== Noelin-3 (OLFM3), Homo sapiens ==

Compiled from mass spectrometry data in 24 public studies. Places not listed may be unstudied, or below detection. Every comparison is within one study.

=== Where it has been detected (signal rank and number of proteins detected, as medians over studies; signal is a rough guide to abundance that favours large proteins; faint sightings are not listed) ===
- prefrontal cortex	rank 1600 of 8500 (1 study)
- CD8+ T cell clones	rank 1200 of 2800 (1 study)
- cerebral cortex	rank 2200 of 5600 (3 studies, 1900 to 2500)
- cerebellum	rank 1800 of 3700 (1 study)
- temporal cortex	rank 2200 of 4800 (2 studies, 1300 to 3000)
- Ewing sarcoma cells	rank 3200 of 7300 (1 study)
- pheochromocytoma cells	rank 2300 of 3600 (1 study)
- iPSC-derived dopaminergic neurons	rank 3700 of 8800 (1 study)
- cerebral organoids	rank 3700 of 6900 (2 studies, 3300 to 4200)
- perirhinal cortex	rank 3200 of 4900 (1 study)
- white matter	rank 4200 of 6900 (1 study)
- iPSC-derived neurons	rank 4500 of 7500 (2 studies, 4000 to 4900)
- TT cells	rank 5400 of 8100 (1 study)

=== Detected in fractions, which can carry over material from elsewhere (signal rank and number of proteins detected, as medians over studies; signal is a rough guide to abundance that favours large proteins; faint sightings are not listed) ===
- Kelly cells, culture medium	rank 160 of 690 (1 study)
- cerebral organoids, extracellular vesicles	rank 240 of 1300 (1 study)
- NB-19 cells, culture medium	rank 200 of 750 (1 study)

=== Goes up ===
- cortical organoids (BrainPhys medium) vs undifferentiated iPSCs — 10-week cortical organoids differentiated from human induced pluripotent stem cells vs human induced pluripotent stem cells (UCLiOO017-A-1 line) — quantified only in BrainPhys organoid (n=3)
- day 14 of neuronal differentiation vs undifferentiated iPSCs — human KOLF2.1J iPSCs differentiated into neurons in culture — quantified only in day 14 (n=5)
- day 21 of neuronal differentiation vs undifferentiated iPSCs — human KOLF2.1J iPSCs differentiated into neurons in culture — quantified only in day 21 (n=5)
- day 28 of neuronal differentiation vs undifferentiated iPSCs — human KOLF2.1J iPSCs differentiated into neurons in culture — quantified only in day 28 (n=5)
- day 18 vs day 14 of differentiation — iPSC-derived human kidney organoids, cellular fraction — quantified only in day 18 (n=3)

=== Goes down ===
- C9ORF72 frontotemporal dementia vs control — synaptosomes from postmortem human frontal cortex — 2-fold (n=10)
- H1N1 (MOI 5, 48 h) vs mock infection — human iPSC-derived (KOLF2.1J) neurons differentiated for 21 days — 1.7-fold (n=3)
- semantic dementia vs non-demented controls — laser-microdissected grey matter of temporal cortex from human post-mortem brain — 1.9-fold (n=22)
- early-onset Alzheimer's disease vs age-matched cognitively unimpaired younger controls — post-mortem middle temporal lobe grey matter from human donors — 2-fold (n=11)
- late-onset Alzheimer's disease vs age-matched cognitively unimpaired older controls — post-mortem middle temporal lobe grey matter from human donors — 1.6-fold (n=31)

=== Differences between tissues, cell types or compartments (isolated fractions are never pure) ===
- isolated cerebral vessels vs bulk cortical tissue — cortical brain tissue of healthy adult humans — 2.4-fold lower (n=4)